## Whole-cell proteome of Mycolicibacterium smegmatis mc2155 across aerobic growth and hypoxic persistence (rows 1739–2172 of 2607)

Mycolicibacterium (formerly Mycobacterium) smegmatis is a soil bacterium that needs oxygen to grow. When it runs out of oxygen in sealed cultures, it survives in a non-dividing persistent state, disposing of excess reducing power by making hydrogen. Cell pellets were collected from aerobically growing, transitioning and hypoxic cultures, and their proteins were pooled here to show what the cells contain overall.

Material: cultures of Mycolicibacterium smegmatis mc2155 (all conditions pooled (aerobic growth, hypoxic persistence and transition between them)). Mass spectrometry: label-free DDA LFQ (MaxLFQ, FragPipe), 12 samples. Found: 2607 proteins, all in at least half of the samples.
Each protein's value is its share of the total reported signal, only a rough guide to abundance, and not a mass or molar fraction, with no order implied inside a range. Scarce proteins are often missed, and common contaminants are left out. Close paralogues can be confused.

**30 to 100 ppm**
Acetate kinase (ackA); Alanine racemase (alr); Acetylglutamate kinase (argB); Argininosuccinate lyase (argH); Shikimate-5-dehydrogenase (aroE); Allophanate hydrolase (atzF); FMN dependent NADH:quinone oxidoreductase (azoR); Ferritin BfrB (bfrB); Adenosylmethionine-8-amino-7-oxononanoate aminotransferase (bioA); Biotin synthase (bioB); Carboxylic acid reductase (car); Protein-glutamate O-methyltransferase (cheR); Cobalamin biosynthesis protein CobD (cobD); Precorrin-6A synthase (Deacetylating) (cobF); Precorrin-6x reductase (cobK).
Precorrin-6Y C5,15-methyltransferase (Decarboxylating) (cobL); Nicotinate-nucleotide--dimethylbenzimidazole phosphoribosyltransferase (cobT); Cytochrome D ubiquinol oxidase, subunit II (cydB); Cyanate hydratase (cynS); Sulfate ABC transporter, ATP-binding protein (cysA); D-erythrulose kinase (derK); Deoxyguanosinetriphosphate triphosphohydrolase-like protein (dgt); Dihydroxyacetone kinase, DhaK subunit (dhaK); DNA primase (dnaG); D-threitol dehydrogenase (dthD); Glutamate--cysteine ligase EgtA (egtA); Ethanolamine ammonia-lyase large subunit (eutB); 3-oxoacyl-(Acyl-carrier-protein) reductase (fabG); Dihydrofolate reductase (folA); 7,8-dihydroneopterin aldolase (folB).
2-amino-4-hydroxy-6-hydroxymethyldihydropteridine diphosphokinase (folK); Peptidoglycolipid exporter Gap (gap); Bifunctional uridylyltransferase/uridylyl-removing enzyme (glnD); Glycosyl transferase (gtf1); Porphobilinogen deaminase (hemC); Uroporphyrinogen decarboxylase (hemE); Phosphoribosyl-AMP cyclohydrolase (hisI); Histidine ammonia-lyase (hutH); Urocanate hydratase (hutU); Carbamoyltransferase (hypF); Inositol 2-dehydrogenase (iolG); 4-diphosphocytidyl-2-C-methyl-D-erythritol kinase (ispE); L-erythrulose 1-kinase (lerK); Lhr helicase/ probable uracil glycosylase (lhr); DNA ligase C1 (ligC).
Lipoyl synthase (lipA); Lipoprotein LpqB (lpqB); Magnesium transporter MgtE (mgtE); MmpS4 (mmpS4); GTP 3',8-cyclase (moaA); Probable molybdenum cofactor guanylyltransferase (mobA); Response regulator MprA (mprA); DUF881 domain-containing protein (MSMEG_0027); IS1549, transposase (MSMEG_0074); PTS system, Fru family protein, IIABC components (MSMEG_0085); Putative S-adenosyl-L-methionine-dependent methyltransferase MSMEG_0093 (MSMEG_0093); Oxidoreductase, zinc-binding dehydrogenase family protein (MSMEG_0097); ABC transporter permease (MSMEG_0132); Virulence factor Mce family protein (MSMEG_0135); Mce-family protein mce1f (MSMEG_0139).
Transferase (MSMEG_0184); Acetyltransferase (MSMEG_0187); Serine esterase, cutinase family protein (MSMEG_0194); Alcohol dehydrogenase (MSMEG_0217); Putative conserved transmembrane protein (MSMEG_0236); Histidine kinase (MSMEG_0246); NYN domain-containing protein (MSMEG_0251); Amidohydrolase 3 (MSMEG_0263); 3-oxoacyl-[acyl-carrier-protein] reductase (MSMEG_0269); Transcriptional regulator, MarR family protein (MSMEG_0296); Acyl-CoA synthase (MSMEG_0304); Transcriptional regulator (MSMEG_0321); Carboxyl transferase domain protein (MSMEG_0333); MDMPI_N domain-containing protein (MSMEG_0336); Acyl-CoA dehydrogenase fadE12 (MSMEG_0338).
TetR-family protein transcriptional regulator (MSMEG_0343); DUF3375 domain-containing protein (MSMEG_0368); SMP-LTD domain-containing protein (MSMEG_0394); Condensation domain protein (MSMEG_0409); Oxidoreductase, 2OG-Fe(II) oxygenase family protein (MSMEG_0414); Phosphomethylpyrimidine kinase (MSMEG_0464); Probable sugar ABC transporter, substrate-binding protein, putative (MSMEG_0505); DUF5313 domain-containing protein (MSMEG_0537); ABC transporter (MSMEG_0562); Iron-sulfur cluster binding protein (MSMEG_0594); DNA polymerase domain-containing protein (MSMEG_0597); Glyoxylate reductase (MSMEG_0604); Putative S-adenosyl-L-methionine-dependent methyltransferase MSMEG_0614/MSMEI_0598 (MSMEG_0614); Peptidase_S9 domain-containing protein (MSMEG_0625); Binding-protein-dependent transport systems inner membrane component (MSMEG_0641).
Glutamate-1-semialdehyde 2,1-aminomutase (MSMEG_0661); FAD dependent oxidoreductase (MSMEG_0664); Sarcosine oxidase subunit beta, putative (MSMEG_0665); S-(Hydroxymethyl)glutathione dehydrogenase (MSMEG_0671); P450 heme-thiolate protein (MSMEG_0681); Flavohemoprotein (MSMEG_0719); Glycosyl hydrolase family protein 76 (MSMEG_0740); Peptidase M50 (MSMEG_0758); Short-chain dehydrogenase/reductase SDR (MSMEG_0779); Putative conserved membrane protein (MSMEG_0788); SGNH_hydro domain-containing protein (MSMEG_0794); Hydrolase (MSMEG_0806); ATP-dependent protease La (LON) domain subfamily protein (MSMEG_0839); Transmembrane protein (MSMEG_0840); NADH-ubiquinone oxidoreductase/multisubunit na+/h+ antiporter, d subunit (MSMEG_0846).
Hydrolase (MSMEG_0867); Amidohydrolase family protein (MSMEG_0883); Aldehyde dehydrogenase (MSMEG_0889); Four-carbon acid sugar kinase family protein (MSMEG_0897); DNA-binding protein (MSMEG_0906); Transcriptional regulator, TetR family protein (MSMEG_0916); HBHA-like protein (MSMEG_0919); DUF2505 domain-containing protein (MSMEG_0927); Two-component system response regulator (MSMEG_0983); Bac_luciferase domain-containing protein (MSMEG_1027); GntR-family protein transcriptional regulator (MSMEG_1043); SAM-dependent methyltransferase (MSMEG_1050); DUF3349 domain-containing protein (MSMEG_1063); Amidase (MSMEG_1090); Short chain dehydrogenase (MSMEG_1114).
Peptide chain release factor 1 (MSMEG_1130); N-carbamoyl-L-amino acid hydrolase (MSMEG_1180); DUF5652 domain-containing protein (MSMEG_1191); TROVE domain protein (MSMEG_1193); Serine/threonine-protein kinase PknE, putative (MSMEG_1215); DUF4007 domain-containing protein (MSMEG_1243); ATP-binding protein (MSMEG_1244); DUF4132 domain-containing protein (MSMEG_1253); Sulfatase family protein (MSMEG_1286); UPF0336 protein MSMEG_1340 (MSMEG_1340); Hydrolase, alpha/beta fold family protein (MSMEG_1352); LacI-family protein transcriptional regulator (MSMEG_1369); MmpL5 protein (MSMEG_1382); SnoaL-like domain-containing protein (MSMEG_1434); Putative S-adenosyl-L-methionine-dependent methyltransferase MSMEG_1482/MSMEI_1446 (MSMEG_1482).
Sensor histidine kinase (MSMEG_1493); zf-CGNR domain-containing protein (MSMEG_1531); Oxidoreductase (MSMEG_1566); tRNA threonylcarbamoyladenosine biosynthesis protein TsaE (MSMEG_1577); SnoaL-like domain-containing protein (MSMEG_1581); FAD dependent oxidoreductase (MSMEG_1604); Histidine kinase (MSMEG_1637); ATP/GTP-binding protein (MSMEG_1640); ISMsm1, transposase orfA (MSMEG_1728); Dehydrogenase/reductase SDR family protein member 4 (MSMEG_1740); Fatty acid desaturase (MSMEG_1743); Acyl-CoA dehydrogenase (MSMEG_1821); Secreted protein (MSMEG_1837); SseB domain-containing protein (MSMEG_1869); Fatty acid desaturase (MSMEG_1886).
PASTA domain-containing protein (MSMEG_1887); Putative ribosome small subunit-dependent GTPase RsgA (MSMEG_1889); Transferase (MSMEG_1892); Short chain dehydrogenase (MSMEG_1894); Transcriptional regulator (MSMEG_1902); Acyl-CoA dehydrogenase (MSMEG_1904); Acyl-CoA dehydrogenase protein (MSMEG_1905); N-acetyltransferase Ats1 (MSMEG_1924); DNA helicase (MSMEG_1943); NAD(+) diphosphatase (MSMEG_1946); General stress protein CsbD (MSMEG_1950); Conserved domain protein (MSMEG_1951); DNA helicase (MSMEG_1952); Alcohol dehydrogenase (MSMEG_1977); Transcriptional regulator, LysR family protein (MSMEG_1985).
Putative HpcE protein (MSMEG_2007); Regulatory protein GntR, HTH:GntR (MSMEG_2009); Amine oxidase [flavin-containing] B (MSMEG_2035); Monooxygenase, flavin-binding family protein (MSMEG_2038); Two-component system response regulator (MSMEG_2064); 3-hydroxy-3-methylglutaryl-CoA lyase (MSMEG_2072); Putative acyl-CoA dehydrogenase (MSMEG_2130); NmrA domain-containing protein (MSMEG_2156); Putative acyl-CoA dehydrogenase (MSMEG_2205); Beta-ketothiolase (MSMEG_2207); Acyl-CoA dehydrogenase (MSMEG_2208); Transcriptional regulator, TetR family protein (MSMEG_2225); Carnitinyl-CoA dehydratase (MSMEG_2227); Flavin-type hydroxylase (MSMEG_2252); Glycosyl hydrolase, family protein 57 (MSMEG_2349).
LppZ protein (MSMEG_2369); DoxX subfamily protein, putative (MSMEG_2370); P49 protein (MSMEG_2377); Dienelactone hydrolase family protein (MSMEG_2444); Regulatory protein (MSMEG_2447); Transcriptional regulator, GntR family protein (MSMEG_2453); NMT1 domain-containing protein (MSMEG_2458); [NADP+] succinate-semialdehyde dehydrogenase (MSMEG_2488); Transcriptional regulator, GntR family protein, putative (MSMEG_2489); NAD-binding protein (MSMEG_2496); Amidase family protein (MSMEG_2497); Amidase (MSMEG_2521); Phosphotransferase enzyme family protein (MSMEG_2554); Short chain dehydrogenase (MSMEG_2598); Hydrolase_4 domain-containing protein (MSMEG_2612).
Iron repressor protein (MSMEG_2652); Peptidase, M16 family protein (MSMEG_2657); Winged helix-turn-helix domain-containing protein (MSMEG_2679); DNA translocase FtsK (MSMEG_2690); Biotin sulfoxide reductase (MSMEG_2738); RNA polymerase sigma factor (MSMEG_2752); Hydrolase, alpha/beta fold family protein (MSMEG_2786); DUF1942 domain-containing protein (MSMEG_2790); Phospho-2-dehydro-3-deoxyheptonate aldolase (MSMEG_2799); Secreted protein (MSMEG_2820); Mycobacterial family protein 11 protein (MSMEG_2850); Dehydrogenase/reductase SDR family protein member 1 (MSMEG_2923); Glycine betaine/carnitine/choline transport ATP-binding protein opuCA (MSMEG_2926); Metallopeptidase, zinc binding (MSMEG_3000); Monooxygenase (MSMEG_3039).
Integral membrane protein (MSMEG_3045); ABC transporter, ATPase subunit (MSMEG_3108); Extracellular solute-binding protein, family protein 1 (MSMEG_3111); DNA-binding protein (MSMEG_3121); DNA-binding protein (MSMEG_3132); Enoyl-CoA hydratase/isomerase (MSMEG_3139); Conserved domain protein (MSMEG_3141); VWFA domain-containing protein (MSMEG_3149); DUF4192 family protein (MSMEG_3153); L-asparaginase (MSMEG_3173); Hydrolase, NUDIX family protein (MSMEG_3198); PD-(D/E)XK nuclease superfamily protein (MSMEG_3214); DoxX subfamily protein, putative (MSMEG_3255); Xylulose kinase (MSMEG_3263); DUF385 domain-containing protein (MSMEG_3278).
Regulatory protein (MSMEG_3290); Transcriptional regulator, GntR family protein (MSMEG_3345); Transcriptional regulator, IclR family protein (MSMEG_3396); MOSC domain protein (MSMEG_3411); D-isomer specific 2-hydroxyacid dehydrogenase, NAD-binding (MSMEG_3422); S-adenosyl-L-methionine-dependent methyltransferase (MSMEG_3424); Short chain dehydrogenase (MSMEG_3426); GTP cyclohydrolase (MSMEG_3471); Putative secreted protein (MSMEG_3494); MmpS5 protein (MSMEG_3495); TetR-family protein transcriptional regulator (MSMEG_3520); 4-hydroxybenzoyl-CoA thioesterase (MSMEG_3534); Chitin-binding protein (MSMEG_3545); FUSC family protein (MSMEG_3570); ComA operon protein 2 (MSMEG_3628).
Transcriptional repressor, CopY family protein (MSMEG_3630); CBS domain protein (MSMEG_3637); Catalase-related peroxidase (MSMEG_3708); Thiamin pyrophosphokinase, catalytic domain protein (MSMEG_3748); TPR-repeat-containing protein (MSMEG_3754); UPF0434 protein MSMEG_3764 (MSMEG_3764); Secreted protein (MSMEG_3766); Acyl-CoA synthase (MSMEG_3767); D-amino acid deaminase (MSMEG_3786); D-aminoacylase (MSMEG_3787); Lant_dehydr_N domain-containing protein (MSMEG_3799); Winged helix DNA-binding domain-containing protein (MSMEG_3806); Lipoprotein (MSMEG_3855); Transcriptional regulator, CadC (MSMEG_3856); tRNA (adenine(58)-N(1))-methyltransferase TrmI (MSMEG_3906).
[NiFe] hydrogenase, beta subunit, putative (MSMEG_3931); Universal stress protein family protein (MSMEG_3936); Universal stress protein family protein (MSMEG_3939); NAD(P)H nitroreductase acg (MSMEG_3943); Two component transcriptional regulatory protein devr (MSMEG_3944); 6-phosphofructokinase isozyme 2 (MSMEG_3947); L-carnitine dehydratase/bile acid-inducible protein F (MSMEG_3981); N-carbamoyl-L-amino acid amidohydrolase (MSMEG_4014); Transcriptional regulator, GntR family protein (MSMEG_4057); Cyclohexanecarboxylate-CoA ligase (MSMEG_4112); [NAD+] benzaldehyde dehydrogenase (MSMEG_4165); PAC2 family protein (MSMEG_4186); DUF3090 domain-containing protein (MSMEG_4192); Peptidase M20 (MSMEG_4200); LppM protein (MSMEG_4239).
Possible conserved integral membrane protein (MSMEG_4241); 3'-5' exoribonuclease (MSMEG_4245); Putative membrane transport ATPase (MSMEG_4250); Cyclase/dehydrase (MSMEG_4251); Polyketide cyclase / dehydrase and lipid transport (MSMEG_4252); Conserved membrane protein (MSMEG_4271); Enoyl-CoA hydratase/isomerase (MSMEG_4299); Adenylate cyclase, putative (MSMEG_4302); PucR family transcriptional regulator (MSMEG_4324); Acetolactate synthase (MSMEG_4348); DUF4185 domain-containing protein (MSMEG_4360); Organophopsphate acid anhydrase (MSMEG_4392); LysR family protein transcriptional regulatory protein (MSMEG_4394); Alcohol dehydrogenase, zinc-containing (MSMEG_4400); ABC transporter (MSMEG_4470).
Transcriptional regulator, ArsR family protein (MSMEG_4486); Robl_LC7 domain-containing protein (MSMEG_4489); CBS domain protein (MSMEG_4495); Heme chaperone HemW (MSMEG_4525); TGc domain-containing protein (MSMEG_4567); Alpha-E domain-containing protein (MSMEG_4569); DNA polymerase III, delta subunit (MSMEG_4572); Rhodanese domain protein/cystathionine beta-lyase (MSMEG_4589); Salicylate hydroxylase (MSMEG_4641); Phytanoyl-CoA dioxygenase (MSMEG_4649); Putative oxidoreductase YisS (MSMEG_4650); Sugar ABC transporter ATP-binding protein (MSMEG_4656); Putative oxidoreductase YdbC (MSMEG_4686); DSBA domain-containing protein (MSMEG_4688); Glycerol-3-phosphate acyltransferase (MSMEG_4703).
Acyltransferase family protein (MSMEG_4704); Putative methyltransferase (MSMEG_4708); Dihydrolipoamide acetyltransferase component of pyruvate dehydrogenase complex (MSMEG_4710); Pyruvate dehydrogenase E1 component subunit beta (MSMEG_4711); Pyruvate dehydrogenase E1 component, alpha subunit (MSMEG_4712); Glycosyltransferase family 2 protein (MSMEG_4735); Glycosyltransferase family protein 28 (MSMEG_4740); Non-ribosomal peptide synthetase (MSMEG_4896); Endo-type 6-aminohexanoate oligomer hydrolase (MSMEG_4908); CalU12 protein (MSMEG_4966); Bac_luciferase domain-containing protein (MSMEG_4967); Two-component system response regulator (MSMEG_4969); Glyoxalase/bleomycin resistance protein/dioxygenase (MSMEG_4973); DNA repair exonuclease (MSMEG_5004); SHSP domain-containing protein (MSMEG_5010).
DUF2510 domain-containing protein (MSMEG_5013); Putative transcriptional regulator (MSMEG_5025); ATPase (MSMEG_5044); Short chain alcohol dehydrogenase (MSMEG_5053); Tetratricopeptide repeat family protein (MSMEG_5088); EspA_EspE domain-containing protein (MSMEG_5089); DUF309 domain-containing protein (MSMEG_5116); 2,4-dienoyl-coA reductase (MSMEG_5124); Pyridoxamine 5-phosphate oxidase (MSMEG_5172); O-methyltransferase, putative (MSMEG_5173); 2-Nitropropane dioxygenase (MSMEG_5182); Alpha-methylacyl-CoA racemase, putative (MSMEG_5184); Enoyl-CoA hydratase PaaB (MSMEG_5185); Regulatory protein GntR, HTH (MSMEG_5201); Ester cyclase (MSMEG_5218).
Integral membrane protein (MSMEG_5223); 3-beta hydroxysteroid dehydrogenase/isomerase family protein (MSMEG_5228); RmlD substrate binding domain superfamily protein (MSMEG_5233); Short-chain dehydrogenase/reductase SDR (MSMEG_5234); Transmembrane protein (MSMEG_5255); Glutaryl-CoA dehydrogenase (MSMEG_5267); SAM-dependent methyltransferase (MSMEG_5310); MDMPI_N domain-containing protein (MSMEG_5349); Phage holin family protein (MSMEG_5362); Dehydrogenase (MSMEG_5400); 2-hydroxy-3-oxopropionate reductase (MSMEG_5477); Intracellular chorismate mutase (MSMEG_5536); DUF4873 domain-containing protein (MSMEG_5549); Fructokinase (MSMEG_5577); Bac_luciferase domain-containing protein (MSMEG_5592).
Pyruvate dehydrogenase (MSMEG_5593); Cupin_5 domain-containing protein (MSMEG_5615); Acetyl-coenzyme a carboxylase carboxyl transferase (MSMEG_5642); AMP-dependent synthetase and ligase (MSMEG_5650); ABC transporter ATP-binding protein (MSMEG_5660); Histidine kinase (MSMEG_5663); DUF2630 family protein (MSMEG_5666); DNA-binding protein (MSMEG_5685); Molybdenum cofactor synthesis domain protein (MSMEG_5702); tRNA-dihydrouridine synthase (MSMEG_5774); Dyp-type peroxidase (MSMEG_5829); Putative oxidoreductase (MSMEG_5857); Histidine kinase (MSMEG_5870); Mammalian cell entry protein (MSMEG_5893); Virulence factor mce family protein (MSMEG_5897).
Virulence factor Mce family protein (MSMEG_5898); Virulence factor Mce family protein (MSMEG_5899); Virulence factor Mce family protein (MSMEG_5900); Coenzyme A transferase, subunit A (MSMEG_6002); Putative acyl-CoA dehydrogenase (MSMEG_6015); ABC-type sugar transport system ATPase component (MSMEG_6019); Cation ABC transporter, periplasmic cation-binding protein, putative (MSMEG_6047); Hydrolase, alpha/beta hydrolase fold family protein (MSMEG_6085); Beta-lactamase (MSMEG_6087); Histidine kinase (MSMEG_6130); Magnesium or manganese-dependent protein phosphatase (MSMEG_6131); DUF5593 domain-containing protein (MSMEG_6163); Beta-lactamase related protein (MSMEG_6194); Transcriptional regulator, PadR family protein (MSMEG_6227); Response regulator receiver domain protein (MSMEG_6243).
Thiocyanate hydrolase beta subunit (MSMEG_6266); Putative DNA-binding protein (MSMEG_6290); Transcriptional regulatory protein (MSMEG_6293); Transcriptional regulator, GntR family protein (MSMEG_6300); tRNA adenosine deaminase (MSMEG_6328); Phosphoesterase (MSMEG_6343); Septum_form domain-containing protein (MSMEG_6414); Phosphoglycerate mutase family protein (MSMEG_6416); DUF955 domain-containing protein (MSMEG_6432); Sulfate permease (MSMEG_6453); Tetracenomycin polyketide synthesis O-methyltransferase TcmP (MSMEG_6473); Putative cytochrome P450 135B1 (MSMEG_6478); Sulfate/thiosulfate import ATP-binding protein CysA 2 (MSMEG_6521); Virulence factor Mce family protein (MSMEG_6540); Methyltransferase (MSMEG_6572).
Methylmalonyl-CoA carboxyltransferase 12S subunit (MSMEG_6577); Acyl-CoA dehydrogenase (MSMEG_6585); Short-chain dehydrogenase/reductase SDR (MSMEG_6592); Transcriptional regulatory protein (MSMEG_6605); S-(Hydroxymethyl)glutathione dehydrogenase (MSMEG_6616); Transcriptional regulator, GntR family protein, putative (MSMEG_6639); 2-methylcitrate dehydratase 2 (MSMEG_6645); Hydrolase, alpha/beta fold family protein (MSMEG_6710); Epoxide hydrolase (MSMEG_6720); Antar domain protein (MSMEG_6741); EvbL (MSMEG_6750); Aldehyde dehydrogenase (MSMEG_6874); Endoribonuclease L-PSP family protein (MSMEG_6875); Membrane protein insertase YidC (MSMEG_6942); S-methyl-5'-thioadenosine phosphorylase (mtnP).
Sensor histidine kinase MtrB (mtrB); UDP-N-acetylenolpyruvoylglucosamine reductase (murB); UDP-N-acetylmuramoylalanine--D-glutamate ligase (murD); Glutamate racemase (murI); Transcriptional repressor NrdR (nrdR); GTPase Obg (obg); Phosphatidylinositol mannoside acyltransferase (patA); Peptidoglycan D,D-transpeptidase PbpA (pbpA); ATP-dependent DNA helicase (pcrA); Acyltransferase PE (pE); Glutamate 5-kinase (proB); Amidophosphoribosyltransferase (purF); Phosphoribosylglycinamide formyltransferase (purN); Dihydroorotate dehydrogenase (quinone) (pyrD); Ribose operon repressor (rbsR).
DNA replication and repair protein RecF (recF); Ribosomal RNA small subunit methyltransferase I (rsmI); Putative ESX-1 scaffolding and assembly protein SaeC (saeC); Segregation and condensation protein A (scpA); Selenide, water dikinase (selD); Chromosome partition protein Smc (smc); Sec-independent protein translocase protein TatB (tatB); Thiamine-monophosphate kinase (thiL); tRNA(Ile)-lysidine synthase (tilS); Topoisomerase subunit TopoN (topoN); Undecaprenyl-diphosphatase (uppP); Xylitol-binding protein (xypA); Cys-tRNA(Pro)/Cys-tRNA(Cys) deacylase (ybaK); Protein nucleotidyltransferase YdiU (ydiU).